TRIM31, Uncharacterized protein in Sus scrofa

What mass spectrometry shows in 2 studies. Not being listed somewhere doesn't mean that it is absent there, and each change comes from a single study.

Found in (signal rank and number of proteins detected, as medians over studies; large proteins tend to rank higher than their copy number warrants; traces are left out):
  jejunum — rank 420 of 3500 (1 study)
  ileum — rank 760 of 3300 (1 study)
  jejunum — rank 480 of 1300 (1 study)
  duodenum — rank 980 of 3500 (1 study)
  jejunum (Sus scrofa domesticus with Porcine epidemic diarrhea virus) — rank 690 of 1300 (1 study)

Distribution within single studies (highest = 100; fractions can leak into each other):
  jejunum 100, distal colon 42, proximal colon 36

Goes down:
  jejunum of 7-day-old piglets; PEDV infection vs uninfected control: 1.8× (n=7)

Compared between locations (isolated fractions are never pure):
  gastrointestinal mucus of adult pig; jejunum vs proximal colon: 2.4× higher (n=3)